# xdhB – Xanthine dehydrogenase subunit XdhB in Pseudomonas putida

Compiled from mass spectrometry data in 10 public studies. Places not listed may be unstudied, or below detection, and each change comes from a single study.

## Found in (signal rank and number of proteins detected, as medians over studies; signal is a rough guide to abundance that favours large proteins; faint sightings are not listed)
* cultured cells — no. 880 of 2000 (10 studies, middle half 780 to 1100)

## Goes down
* engineered Pseudomonas putida KT2440 strain grown in M9 minimal medium | L-malate added to D-alanine vs D-alanine alone | 1.5x (n=3)
* Pseudomonas putida KT2440 strain HGL0500 cultured in M9 glucose medium | isoprenol vs no isoprenol | 3.3x (n=3)
* Pseudomonas putida KT2440 cultures | CRISPRi of PP_0226, PP_2339, PP_3365 vs control strain | 2.4x (n=3)
* Pseudomonas putida KT2440 CRISPRi strains engineered for isoprenol production | CRISPRi PP_0368+PP_0528+PP_0812 vs control strain | 1.7x (n=3)